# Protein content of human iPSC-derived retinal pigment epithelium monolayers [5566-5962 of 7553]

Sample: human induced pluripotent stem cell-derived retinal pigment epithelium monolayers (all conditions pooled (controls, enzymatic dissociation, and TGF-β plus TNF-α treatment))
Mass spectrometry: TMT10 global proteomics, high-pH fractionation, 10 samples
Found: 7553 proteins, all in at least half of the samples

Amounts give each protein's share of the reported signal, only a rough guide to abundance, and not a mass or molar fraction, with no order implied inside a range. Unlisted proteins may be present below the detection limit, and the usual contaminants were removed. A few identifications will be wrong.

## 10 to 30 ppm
{"gene": "ABCB10", "description": "ATP-binding cassette sub-family B member 10, mitochondrial"}
{"gene": "ABCC10", "description": "ATP-binding cassette sub-family C member 10"}
{"gene": "ABRACL", "description": "Costars family protein ABRACL"}
{"gene": "ACBD6", "description": "Acyl-CoA-binding domain-containing protein 6"}
{"gene": "ACTR3B", "description": "Actin-related protein 3B"}
{"gene": "ACTR5", "description": "Actin-related protein 5"}
{"gene": "ACTR8", "description": "Actin-related protein 8"}
{"gene": "ADGRL3", "description": "Adhesion G protein-coupled receptor L3"}
{"gene": "AGPAT4", "description": "1-acyl-sn-glycerol-3-phosphate acyltransferase delta"}
{"gene": "AGTRAP", "description": "Type-1 angiotensin II receptor-associated protein"}
{"gene": "AIFM2", "description": "Ferroptosis suppressor protein 1"}
{"gene": "AMER1", "description": "APC membrane recruitment protein 1"}
{"gene": "ANKRD27", "description": "Ankyrin repeat domain-containing protein 27"}
{"gene": "AP1G2", "description": "AP-1 complex subunit gamma-like 2"}
{"gene": "APLP1", "description": "Amyloid beta precursor like protein 1"}
{"gene": "ARHGAP42", "description": "Rho GTPase-activating protein 42"}
{"gene": "ARHGEF10", "description": "Rho guanine nucleotide exchange factor 10"}
{"gene": "ARL15", "description": "ADP-ribosylation factor-like protein 15"}
{"gene": "ARL6IP4", "description": "ADP-ribosylation factor-like protein 6-interacting protein 4"}
{"gene": "ASCC2", "description": "Activating signal cointegrator 1 complex subunit 2"}
{"gene": "ATG101", "description": "Autophagy-related protein 101"}
{"gene": "ATG12", "description": "Ubiquitin-like protein ATG12"}
{"gene": "ATG9A", "description": "Autophagy-related protein 9A"}
{"gene": "ATM", "description": "Serine-protein kinase ATM"}
{"gene": "ATP13A2", "description": "Polyamine-transporting ATPase 13A2"}
{"gene": "ATP13A3", "description": "Polyamine-transporting ATPase 13A3"}
{"gene": "ATXN1L", "description": "Ataxin-1-like"}
{"gene": "AUTS2", "description": "Autism susceptibility gene 2 protein"}
{"gene": "B4GALT1", "description": "Beta-1,4-galactosyltransferase 1"}
{"gene": "BACH1", "description": "Transcription regulator protein BACH1"}
{"gene": "BBS5", "description": "BBSome complex member BBS5"}
{"gene": "BBS9", "description": "Protein PTHB1"}
{"gene": "BCO1", "description": "Beta,beta-carotene 15,15'-dioxygenase"}
{"gene": "BGN", "description": "Biglycan"}
{"gene": "BIRC2", "description": "Baculoviral IAP repeat-containing protein 2"}
{"gene": "BLOC1S4", "description": "Biogenesis of lysosome-related organelles complex 1 subunit 4"}
{"gene": "BOLA1", "description": "BolA-like protein 1"}
{"gene": "BRD1", "description": "Bromodomain-containing protein 1"}
{"gene": "BRD8", "description": "Bromodomain-containing protein 8"}
{"gene": "BRD9", "description": "Bromodomain-containing protein 9"}
{"gene": "BUB1B", "description": "Mitotic checkpoint serine/threonine-protein kinase BUB1 beta"}
{"gene": "BUD31", "description": "Protein BUD31 homolog"}
{"gene": "C18orf32", "description": "UPF0729 protein C18orf32"}
{"gene": "C19orf12", "description": "Protein C19orf12"}
{"gene": "C1orf50", "description": "Uncharacterized protein C1orf50"}
{"gene": "C2CD2L", "description": "Phospholipid transfer protein C2CD2L"}
{"gene": "C2orf69", "description": "Mitochondrial protein C2orf69"}
{"gene": "CAPG", "description": "Macrophage-capping protein"}
{"gene": "CASP7", "description": "Caspase-7"}
{"gene": "CBX4", "description": "E3 SUMO-protein ligase CBX4"}
{"gene": "CCDC102A", "description": "Coiled-coil domain-containing protein 102A"}
{"gene": "CCL2", "description": "C-C motif chemokine 2"}
{"gene": "CCNYL1", "description": "Cyclin-Y-like protein 1"}
{"gene": "CD46", "description": "Membrane cofactor protein"}
{"gene": "CDC123", "description": "Translation initiation factor eIF2 assembly protein"}
{"gene": "CDC26", "description": "Anaphase-promoting complex subunit CDC26"}
{"gene": "CDC34", "description": "Ubiquitin-conjugating enzyme E2 R1"}
{"gene": "CDC42EP3", "description": "Cdc42 effector protein 3"}
{"gene": "CEP135", "description": "Centrosomal protein of 135 kDa"}
{"gene": "CGGBP1", "description": "CGG triplet repeat-binding protein 1"}
{"gene": "CIAO2B", "description": "Cytosolic iron-sulfur assembly component 2B"}
{"gene": "CINP", "description": "Cyclin-dependent kinase 2-interacting protein"}
{"gene": "CLCN5", "description": "H(+)/Cl(-) exchange transporter 5"}
{"gene": "CLCN6", "description": "H(+)/Cl(-) exchange transporter 6"}
{"gene": "CMIP", "description": "C-Maf-inducing protein"}
{"gene": "CMYA5", "description": "Cardiomyopathy-associated protein 5"}
{"gene": "CNKSR2", "description": "Connector enhancer of kinase suppressor of ras 2"}
{"gene": "CNTNAP3/CNTNAP3B", "description": "Contactin-associated protein-like 3"}
{"gene": "COL12A1", "description": "Collagen alpha-1(XII) chain"}
{"gene": "COL1A1", "description": "Collagen alpha-1(I) chain"}
{"gene": "CORO2A", "description": "Coronin-2A"}
{"gene": "CP", "description": "Ceruloplasmin"}
{"gene": "CPXM2", "description": "Inactive carboxypeptidase-like protein X2"}
{"gene": "CRADD", "description": "Death domain-containing protein CRADD"}
{"gene": "CRTC2", "description": "CREB-regulated transcription coactivator 2"}
{"gene": "CRYBB1", "description": "Beta-crystallin B1"}
{"gene": "CTSF", "description": "Cathepsin F"}
{"gene": "CYHR1", "description": "Cysteine and histidine-rich protein 1"}
{"gene": "CYP2U1", "description": "Cytochrome P450 2U1"}
{"gene": "CYSTM1", "description": "Cysteine-rich and transmembrane domain-containing protein 1"}
{"gene": "DCAF11", "description": "DDB1- and CUL4-associated factor 11"}
{"gene": "DCAF6", "description": "DDB1- and CUL4-associated factor 6"}
{"gene": "DCUN1D4", "description": "DCN1-like protein 4"}
{"gene": "DDA1", "description": "DET1- and DDB1-associated protein 1"}
{"gene": "DDX31", "description": "ATP-dependent DNA helicase DDX31"}
{"gene": "DDX39A", "description": "ATP-dependent RNA helicase DDX39A"}
{"gene": "DDX49", "description": "Probable ATP-dependent RNA helicase DDX49"}
{"gene": "DENND2B", "description": "DENN domain-containing protein 2B"}
{"gene": "DEPTOR", "description": "DEP domain-containing mTOR-interacting protein"}
{"gene": "DERL2", "description": "Derlin-2"}
{"gene": "DIP2A", "description": "Disco-interacting protein 2 homolog A"}
{"gene": "DOK1", "description": "Docking protein 1"}
{"gene": "DPP8", "description": "Dipeptidyl peptidase 8"}
{"gene": "DRAM2", "description": "DNA damage-regulated autophagy modulator protein 2"}
{"gene": "DSC2", "description": "Desmocollin-2"}
{"gene": "DYNC2LI1", "description": "Cytoplasmic dynein 2 light intermediate chain 1"}
{"gene": "DYNLRB1/DYNLRB2", "description": "Dynein light chain roadblock-type 1"}
{"gene": "EEF2K", "description": "Eukaryotic elongation factor 2 kinase"}
{"gene": "EGR1", "description": "Early growth response protein 1"}
{"gene": "EHBP1L1", "description": "EH domain-binding protein 1-like protein 1"}
{"gene": "EMC10", "description": "ER membrane protein complex subunit 10"}
{"gene": "EMC4", "description": "ER membrane protein complex subunit 4"}
{"gene": "ERCC1", "description": "DNA excision repair protein ERCC-1"}
{"gene": "ERCC4", "description": "DNA repair endonuclease XPF"}
{"gene": "ERCC6", "description": "DNA excision repair protein ERCC-6"}
{"gene": "ESPN", "description": "Espin"}
{"gene": "EXD2", "description": "Exonuclease 3'-5' domain-containing protein 2"}
{"gene": "EXOC6", "description": "Exocyst complex component 6"}
{"gene": "EXOSC3", "description": "Exosome complex component RRP40"}
{"gene": "EXOSC5", "description": "Exosome complex component RRP46"}
{"gene": "EXTL3", "description": "Exostosin-like 3"}
{"gene": "EYA3", "description": "Protein phosphatase EYA3"}
{"gene": "F8A1", "description": "40-kDa huntingtin-associated protein"}
{"gene": "FABP7", "description": "Fatty acid-binding protein, brain"}
{"gene": "FAM117A", "description": "Protein FAM117A"}
{"gene": "FAM124A", "description": "Protein FAM124A"}
{"gene": "FAM171A1", "description": "Protein FAM171A1"}
{"gene": "FAM53B", "description": "Protein FAM53B"}
{"gene": "FASTKD5", "description": "FAST kinase domain-containing protein 5, mitochondrial"}
{"gene": "FBXO38", "description": "F-box only protein 38"}
{"gene": "FBXW2", "description": "F-box/WD repeat-containing protein 2"}
{"gene": "FGGY", "description": "FGGY carbohydrate kinase domain-containing protein"}
{"gene": "FMC1", "description": "Protein FMC1 homolog"}
{"gene": "FOLH1/FOLH1B", "description": "Glutamate carboxypeptidase 2"}
{"gene": "FOSB", "description": "Protein FosB"}
{"gene": "FOXA1", "description": "Hepatocyte nuclear factor 3-alpha"}
{"gene": "FOXP4", "description": "Forkhead box protein P4"}
{"gene": "FRMPD1", "description": "FERM and PDZ domain-containing protein 1"}
{"gene": "GAS7", "description": "Growth arrest-specific protein 7"}
{"gene": "GATD1", "description": "Glutamine amidotransferase-like class 1 domain-containing protein 1"}
{"gene": "GCHFR", "description": "GTP cyclohydrolase 1 feedback regulatory protein"}
{"gene": "GID8", "description": "Glucose-induced degradation protein 8 homolog"}
{"gene": "GIGYF1", "description": "GRB10-interacting GYF protein 1"}
{"gene": "GLIPR2", "description": "Golgi-associated plant pathogenesis-related protein 1"}
{"gene": "GORAB", "description": "RAB6-interacting golgin"}
{"gene": "GPC6", "description": "Glypican-6"}
{"gene": "GPRC5B", "description": "G-protein coupled receptor family C group 5 member B"}
{"gene": "GRB10", "description": "Growth factor receptor-bound protein 10"}
{"gene": "GTF2A1", "description": "Transcription initiation factor IIA subunit 1"}
{"gene": "GTF2H2C/GTF2H2", "description": "General transcription factor IIH subunit 2-like protein"}
{"gene": "GTF2H4", "description": "General transcription factor IIH subunit 4"}
{"gene": "H0YC42", "description": "Tumor protein D52"}
{"gene": "H1-6", "description": "Histone H1t"}
{"gene": "H7C417", "description": "CRAL-TRIO domain-containing protein"}
{"gene": "HACE1", "description": "E3 ubiquitin-protein ligase HACE1"}
{"gene": "HEATR3", "description": "HEAT repeat-containing protein 3"}
{"gene": "HERC1", "description": "Probable E3 ubiquitin-protein ligase HERC1"}
{"gene": "HIF1AN", "description": "Hypoxia-inducible factor 1-alpha inhibitor"}
{"gene": "HMGCS2", "description": "Hydroxymethylglutaryl-CoA synthase, mitochondrial"}
{"gene": "HOMER1", "description": "Homer protein homolog 1"}
{"gene": "HRAS", "description": "GTPase HRas"}
{"gene": "IFT22", "description": "Intraflagellar transport protein 22 homolog"}
{"gene": "IFT46", "description": "Intraflagellar transport protein 46 homolog"}
{"gene": "IKBKB", "description": "Inhibitor of nuclear factor kappa-B kinase subunit beta"}
{"gene": "IKZF4", "description": "Zinc finger protein Eos"}
{"gene": "INPP1", "description": "Inositol polyphosphate 1-phosphatase"}
{"gene": "INTS4", "description": "Integrator complex subunit 4"}
{"gene": "INTS6", "description": "Integrator complex subunit 6"}
{"gene": "INTS7", "description": "Integrator complex subunit 7"}
{"gene": "ISOC2", "description": "Isochorismatase domain-containing protein 2"}
{"gene": "K7EQG2", "description": "Uncharacterized protein"}
{"gene": "KAT6A", "description": "Histone acetyltransferase KAT6A"}
{"gene": "KDM3A", "description": "Lysine-specific demethylase 3A"}
{"gene": "KDM6A", "description": "Lysine-specific demethylase 6A"}
{"gene": "KHDC4", "description": "KH homology domain-containing protein 4"}
{"gene": "KHDRBS3", "description": "KH domain-containing, RNA-binding, signal transduction-associated protein 3"}
{"gene": "KIF1B", "description": "Kinesin-like protein KIF1B"}
{"gene": "LARP6", "description": "La-related protein 6"}
{"gene": "LCA5", "description": "Lebercilin"}
{"gene": "LDAH", "description": "Lipid droplet-associated hydrolase"}
{"gene": "LENG8", "description": "Leukocyte receptor cluster member 8"}
{"gene": "LIMK2", "description": "LIM domain kinase 2"}
{"gene": "LIN54", "description": "Protein lin-54 homolog"}
{"gene": "LRCH1", "description": "Leucine-rich repeat and calponin homology domain-containing protein 1"}
{"gene": "LRP6", "description": "Low-density lipoprotein receptor-related protein 6"}
{"gene": "LSM4", "description": "U6 snRNA-associated Sm-like protein LSm4"}
{"gene": "LSM7", "description": "U6 snRNA-associated Sm-like protein LSm7"}
{"gene": "LYSMD1", "description": "LysM and putative peptidoglycan-binding domain-containing protein 1"}
{"gene": "MADD", "description": "MAP kinase-activating death domain protein"}
{"gene": "MAPKAP1", "description": "Target of rapamycin complex 2 subunit MAPKAP1"}
{"gene": "MARCHF5", "description": "E3 ubiquitin-protein ligase MARCHF5"}
{"gene": "MBOAT2", "description": "Membrane-bound glycerophospholipid O-acyltransferase 2"}
{"gene": "MED10", "description": "Mediator of RNA polymerase II transcription subunit 10"}
{"gene": "MED14", "description": "Mediator of RNA polymerase II transcription subunit 14"}
{"gene": "MED26", "description": "Mediator of RNA polymerase II transcription subunit 26"}
{"gene": "MED28", "description": "Mediator of RNA polymerase II transcription subunit 28"}
{"gene": "MED8", "description": "Mediator of RNA polymerase II transcription subunit 8"}
{"gene": "MEN1", "description": "Menin"}
{"gene": "MEST", "description": "Mesoderm-specific transcript homolog protein"}
{"gene": "MICALL2", "description": "MICAL-like protein 2"}
{"gene": "MIEN1", "description": "Migration and invasion enhancer 1"}
{"gene": "MINK1", "description": "Misshapen-like kinase 1"}
{"gene": "MITF", "description": "Microphthalmia-associated transcription factor"}
{"gene": "MLIP", "description": "Muscular LMNA-interacting protein"}
{"gene": "MMP2", "description": "72 kDa type IV collagenase"}
{"gene": "MNAT1", "description": "CDK-activating kinase assembly factor MAT1"}
{"gene": "MORC3", "description": "MORC family CW-type zinc finger protein 3"}
{"gene": "MRPL21", "description": "Large ribosomal subunit protein bL21m"}
{"gene": "MRPL22", "description": "Large ribosomal subunit protein uL22m"}
{"gene": "MRPL4", "description": "Large ribosomal subunit protein uL4m"}
{"gene": "MRPL41", "description": "Large ribosomal subunit protein mL41"}
{"gene": "MRPS12", "description": "Small ribosomal subunit protein uS12m"}
{"gene": "MRPS16", "description": "Small ribosomal subunit protein bS16m"}
{"gene": "MSANTD2", "description": "Myb/SANT-like DNA-binding domain-containing protein 2"}
{"gene": "MSL3", "description": "MSL complex subunit 3"}
{"gene": "MSTO1", "description": "Protein misato homolog 1"}
{"gene": "MTHFS", "description": "5-formyltetrahydrofolate cyclo-ligase"}
{"gene": "MTIF3", "description": "Translation initiation factor IF-3, mitochondrial"}
{"gene": "MTMR14", "description": "Phosphatidylinositol-3,5-bisphosphate 3-phosphatase MTMR14"}
{"gene": "MTO1", "description": "5-taurinomethyluridine-[tRNA] synthase subunit MTO1, mitochondrial"}
{"gene": "MTUS2", "description": "Microtubule-associated tumor suppressor candidate 2"}
{"gene": "MUL1", "description": "Mitochondrial ubiquitin ligase activator of NFKB 1"}
{"gene": "NAA38", "description": "N-alpha-acetyltransferase 38, NatC auxiliary subunit"}
{"gene": "NABP2/NABP1", "description": "SOSS complex subunit B1"}
{"gene": "NACC2", "description": "Nucleus accumbens-associated protein 2"}
{"gene": "NADK", "description": "NAD kinase"}
{"gene": "NCEH1", "description": "Neutral cholesterol ester hydrolase 1"}
{"gene": "NCKAP5L", "description": "Nck-associated protein 5-like"}
{"gene": "NDUFV3", "description": "NADH dehydrogenase [ubiquinone] flavoprotein 3, mitochondrial"}
{"gene": "NHEJ1", "description": "Non-homologous end-joining factor 1"}
{"gene": "NHERF2", "description": "Na(+)/H(+) exchange regulatory cofactor NHE-RF2"}
{"gene": "NHS", "description": "Actin remodeling regulator NHS"}
{"gene": "NKIRAS2", "description": "NF-kappa-B inhibitor-interacting Ras-like protein 2"}
{"gene": "NKX2-8/NKX2-2", "description": "Homeobox protein Nkx-2.8"}
{"gene": "NPEPL1", "description": "Probable aminopeptidase NPEPL1"}
{"gene": "NPRL2", "description": "GATOR1 complex protein NPRL2"}
{"gene": "NR3C1", "description": "Glucocorticoid receptor"}
{"gene": "NUP42", "description": "Nucleoporin NUP42"}
{"gene": "NXT1/NXT2", "description": "NTF2-related export protein 1"}
{"gene": "OCLN", "description": "Occludin"}
{"gene": "OGFOD3", "description": "2-oxoglutarate and iron-dependent oxygenase domain-containing protein 3"}
{"gene": "OLFML3", "description": "Olfactomedin-like protein 3"}
{"gene": "ORC2", "description": "Origin recognition complex subunit 2"}
{"gene": "ORC5", "description": "Origin recognition complex subunit 5"}
{"gene": "OSBPL6", "description": "Oxysterol-binding protein-related protein 6"}
{"gene": "OSCP1", "description": "Protein OSCP1"}
{"gene": "OTUD1", "description": "OTU domain-containing protein 1"}
{"gene": "OTUD7B", "description": "OTU domain-containing protein 7B"}
{"gene": "OVCA2", "description": "Esterase OVCA2"}
{"gene": "PAGR1", "description": "PAXIP1-associated glutamate-rich protein 1"}
{"gene": "PAX6", "description": "Paired box protein Pax-6"}
{"gene": "PECR", "description": "Peroxisomal trans-2-enoyl-CoA reductase"}
{"gene": "PEX3", "description": "Peroxisomal biogenesis factor 3"}
{"gene": "PGAP1", "description": "GPI inositol-deacylase"}
{"gene": "PHF10", "description": "PHD finger protein 10"}
{"gene": "PHYH", "description": "Phytanoyl-CoA dioxygenase, peroxisomal"}
{"gene": "PIGU", "description": "GPI-anchor transamidase component PIGU"}
{"gene": "PIK3R2", "description": "Phosphatidylinositol 3-kinase regulatory subunit beta"}
{"gene": "PIP5K1A", "description": "Phosphatidylinositol 4-phosphate 5-kinase type-1 alpha"}
{"gene": "PKD2", "description": "Polycystin-2"}
{"gene": "PLP2", "description": "Proteolipid protein 2"}
{"gene": "POLR1B", "description": "DNA-directed RNA polymerase I subunit RPA2"}
{"gene": "POLR1E", "description": "DNA-directed RNA polymerase I subunit RPA49"}
{"gene": "PPP1R11", "description": "E3 ubiquitin-protein ligase PPP1R11"}
{"gene": "PPP2R1B", "description": "Serine/threonine-protein phosphatase 2A 65 kDa regulatory subunit A beta isoform"}
{"gene": "PPP4R4", "description": "Serine/threonine-protein phosphatase 4 regulatory subunit 4"}
{"gene": "PRAG1", "description": "Inactive tyrosine-protein kinase PRAG1"}
{"gene": "PRKD1", "description": "Serine/threonine-protein kinase D1"}
{"gene": "PRKX/PRKY", "description": "cAMP-dependent protein kinase catalytic subunit PRKX"}
{"gene": "PRNP", "description": "Major prion protein"}
{"gene": "PRORP", "description": "Mitochondrial ribonuclease P catalytic subunit"}
{"gene": "PRSS23", "description": "Serine protease 23"}
{"gene": "PSEN2", "description": "Presenilin-2"}
{"gene": "PSMG2", "description": "Proteasome assembly chaperone 2"}
{"gene": "PTPN2", "description": "Tyrosine-protein phosphatase non-receptor type 2"}
{"gene": "PTPRA", "description": "Receptor-type tyrosine-protein phosphatase alpha"}
{"gene": "PTPRM", "description": "Receptor-type tyrosine-protein phosphatase mu"}
{"gene": "PTS", "description": "6-pyruvoyl tetrahydrobiopterin synthase"}
{"gene": "PUS7", "description": "Pseudouridylate synthase 7 homolog"}
{"gene": "PYCR2", "description": "Pyrroline-5-carboxylate reductase 2"}
{"gene": "PYROXD2", "description": "Pyridine nucleotide-disulfide oxidoreductase domain-containing protein 2"}
{"gene": "QRSL1", "description": "Glutamyl-tRNA(Gln) amidotransferase subunit A, mitochondrial"}
{"gene": "R3HCC1", "description": "R3H and coiled-coil domain-containing protein 1"}
{"gene": "RAB33A", "description": "Ras-related protein Rab-33A"}
{"gene": "RABIF", "description": "Guanine nucleotide exchange factor MSS4"}
{"gene": "RAD1", "description": "Cell cycle checkpoint protein RAD1"}
{"gene": "RAP2C", "description": "Ras-related protein Rap-2c"}
{"gene": "RAX", "description": "Retinal homeobox protein Rx"}
{"gene": "RBM24/RBM38", "description": "RNA-binding protein 24"}
{"gene": "RBM34", "description": "RNA-binding protein 34"}
{"gene": "RBM4B", "description": "RNA-binding protein 4B"}
{"gene": "RBMX2", "description": "RNA-binding motif protein, X-linked 2"}
{"gene": "RCC1L", "description": "RCC1-like G exchanging factor-like protein"}
{"gene": "RFX1", "description": "MHC class II regulatory factor RFX1"}
{"gene": "RGS3", "description": "Regulator of G-protein signaling 3"}
{"gene": "RHBDD2", "description": "Rhomboid domain-containing protein 2"}
{"gene": "RHPN2", "description": "Rhophilin-2"}
{"gene": "RIC1", "description": "Guanine nucleotide exchange factor subunit RIC1"}
{"gene": "RNASEH2A", "description": "Ribonuclease H2 subunit A"}
{"gene": "RNF126", "description": "E3 ubiquitin-protein ligase RNF126"}
{"gene": "RNLS", "description": "Renalase"}
{"gene": "RPGR", "description": "X-linked retinitis pigmentosa GTPase regulator"}
{"gene": "RPP40", "description": "Ribonuclease P protein subunit p40"}
{"gene": "RRAS", "description": "Ras-related protein R-Ras"}
{"gene": "S100A1", "description": "Protein S100-A1"}
{"gene": "SAMD1", "description": "Sterile alpha motif domain-containing protein 1"}
{"gene": "SEC14L1", "description": "SEC14-like protein 1"}
{"gene": "SELENOT", "description": "Thioredoxin reductase-like selenoprotein T"}
{"gene": "SENP2", "description": "Sentrin-specific protease 2"}
{"gene": "SENP6", "description": "Sentrin-specific protease 6"}
{"gene": "SERPINB1", "description": "Leukocyte elastase inhibitor"}
{"gene": "SH3BP2", "description": "SH3 domain-binding protein 2"}
{"gene": "SLC25A46", "description": "Mitochondrial outer membrane protein SLC25A46"}
{"gene": "SLC27A1", "description": "Long-chain fatty acid transport protein 1"}
{"gene": "SLC37A4", "description": "Glucose-6-phosphate exchanger SLC37A4"}
{"gene": "SLC38A10", "description": "Solute carrier family 38 member 10"}
{"gene": "SLC39A12", "description": "Zinc transporter ZIP12"}
{"gene": "SLC44A1", "description": "Choline transporter-like protein 1"}
{"gene": "SLC4A5", "description": "Electrogenic sodium bicarbonate cotransporter 4"}
{"gene": "SMG5", "description": "Nonsense-mediated mRNA decay factor SMG5"}
{"gene": "SMIM20", "description": "Small integral membrane protein 20"}
{"gene": "SNCAIP", "description": "Synphilin-1"}
{"gene": "SNF8", "description": "Vacuolar-sorting protein SNF8"}
{"gene": "SNUPN", "description": "Snurportin-1"}
{"gene": "SOX8", "description": "Transcription factor SOX-8"}
{"gene": "SP110", "description": "Sp110 nuclear body protein"}
{"gene": "SPAG1", "description": "Sperm-associated antigen 1"}
{"gene": "SPEG", "description": "Striated muscle preferentially expressed protein kinase"}
{"gene": "SPNS1", "description": "Protein spinster homolog 1"}
{"gene": "SPON2", "description": "Spondin-2"}
{"gene": "STARD9", "description": "StAR-related lipid transfer protein 9"}
{"gene": "STBD1", "description": "Starch-binding domain-containing protein 1"}
{"gene": "STC2", "description": "Stanniocalcin-2"}
{"gene": "STRA6", "description": "Receptor for retinol uptake STRA6"}
{"gene": "STRIP1", "description": "Striatin-interacting protein 1"}
{"gene": "SURF1", "description": "Surfeit locus protein 1"}
{"gene": "SURF2", "description": "Surfeit locus protein 2"}
{"gene": "SYNGR1", "description": "Synaptogyrin-1"}
{"gene": "SYP", "description": "Synaptophysin"}
{"gene": "TAB3", "description": "TGF-beta-activated kinase 1 and MAP3K7-binding protein 3"}
{"gene": "TADA3", "description": "Transcriptional adapter 3"}
{"gene": "TAF9B/TAF9", "description": "Transcription initiation factor TFIID subunit 9B"}
{"gene": "TAMM41", "description": "Phosphatidate cytidylyltransferase, mitochondrial"}
{"gene": "TAPBP", "description": "Tapasin"}
{"gene": "TBC1D10A", "description": "TBC1 domain family member 10A"}
{"gene": "TCF12/TCF4", "description": "Transcription factor 12"}
{"gene": "TDRD3", "description": "Tudor domain-containing protein 3"}
{"gene": "TERF2", "description": "Telomeric repeat-binding factor 2"}
{"gene": "TET2", "description": "Methylcytosine dioxygenase TET2"}
{"gene": "TFAP4", "description": "Transcription factor AP-4"}
{"gene": "TIMM10B", "description": "Mitochondrial import inner membrane translocase subunit Tim10 B"}
{"gene": "TIMM22", "description": "Mitochondrial import inner membrane translocase subunit Tim22"}
{"gene": "TLCD3A", "description": "TLC domain-containing protein 3A"}
{"gene": "TLK2", "description": "Serine/threonine-protein kinase tousled-like 2"}
{"gene": "TLNRD1", "description": "Talin rod domain-containing protein 1"}
{"gene": "TMEM151A", "description": "Transmembrane protein 151A"}
{"gene": "TMEM165", "description": "Putative divalent cation/proton antiporter TMEM165"}
{"gene": "TMEM209", "description": "Transmembrane protein 209"}
{"gene": "TMEM38B", "description": "Trimeric intracellular cation channel type B"}
{"gene": "TMEM94", "description": "Transmembrane protein 94"}
{"gene": "TMPPE", "description": "Transmembrane protein with metallophosphoesterase domain"}
{"gene": "TMSB15B/TMSB15A", "description": "Thymosin beta-15B"}
{"gene": "TMUB1", "description": "Transmembrane and ubiquitin-like domain-containing protein 1"}
{"gene": "TNFRSF10B", "description": "Tumor necrosis factor receptor superfamily member 10B"}
{"gene": "TNRC6B", "description": "Trinucleotide repeat-containing gene 6B protein"}
{"gene": "TPK1", "description": "Thiamine pyrophosphokinase 1"}
{"gene": "TRAF7", "description": "E3 ubiquitin-protein ligase TRAF7"}
{"gene": "TRAPPC2B/TRAPPC2", "description": "Trafficking protein particle complex subunit 2B"}
{"gene": "TRIM11", "description": "E3 ubiquitin-protein ligase TRIM11"}
{"gene": "TRMT10A", "description": "tRNA methyltransferase 10 homolog A"}
{"gene": "TSEN2", "description": "tRNA-splicing endonuclease subunit Sen2"}
{"gene": "TSPAN9", "description": "Tetraspanin-9"}
{"gene": "TSPYL1", "description": "Testis-specific Y-encoded-like protein 1"}
{"gene": "TSPYL4", "description": "Testis-specific Y-encoded-like protein 4"}
{"gene": "TSTD1", "description": "Thiosulfate:glutathione sulfurtransferase"}
{"gene": "TUT1", "description": "Speckle targeted PIP5K1A-regulated poly(A) polymerase"}
{"gene": "UBE2G2", "description": "Ubiquitin-conjugating enzyme E2 G2"}
{"gene": "UBL4A", "description": "Ubiquitin-like protein 4A"}
{"gene": "UBL7", "description": "Ubiquitin-like protein 7"}
{"gene": "USF1", "description": "Upstream stimulatory factor 1"}
{"gene": "USP19", "description": "Ubiquitin carboxyl-terminal hydrolase 19"}
{"gene": "USP46", "description": "Ubiquitin carboxyl-terminal hydrolase 46"}
{"gene": "UTP25", "description": "U3 small nucleolar RNA-associated protein 25 homolog"}
{"gene": "UTP3", "description": "Something about silencing protein 10"}
{"gene": "VANGL1", "description": "Vang-like protein 1"}
{"gene": "VPS37A", "description": "Vacuolar protein sorting-associated protein 37A"}
{"gene": "WNT2B", "description": "Protein Wnt-2b"}
{"gene": "WNT5A", "description": "Protein Wnt-5a"}
{"gene": "XYLB", "description": "Xylulose kinase"}
{"gene": "YBEY", "description": "Endoribonuclease YbeY"}
{"gene": "YIPF4", "description": "Protein YIPF4"}
{"gene": "YIPF5", "description": "Protein YIPF5"}
{"gene": "ZBTB44", "description": "Zinc finger and BTB domain-containing protein 44"}
{"gene": "ZBTB47", "description": "Zinc finger and BTB domain-containing protein 47"}
{"gene": "ZC2HC1A", "description": "Zinc finger C2HC domain-containing protein 1A"}
{"gene": "ZC3HAV1L", "description": "Zinc finger CCCH-type antiviral protein 1-like"}
{"gene": "ZEB2", "description": "Zinc finger E-box-binding homeobox 2"}
{"gene": "ZFC3H1", "description": "Zinc finger C3H1 domain-containing protein"}
{"gene": "ZFX/ZFY", "description": "Zinc finger X-chromosomal protein"}
{"gene": "ZNF330", "description": "Zinc finger protein 330"}
{"gene": "ZNF536", "description": "Zinc finger protein 536"}
{"gene": "ZNF574", "description": "Zinc finger protein 574"}
{"gene": "ZNF593", "description": "Zinc finger protein 593"}
{"gene": "ZNF598", "description": "E3 ubiquitin-protein ligase ZNF598"}
{"gene": "ZNF777", "description": "Zinc finger protein 777"}
{"gene": "ZNF787", "description": "Zinc finger protein 787"}
{"gene": "ZNFX1", "description": "NFX1-type zinc finger-containing protein 1"}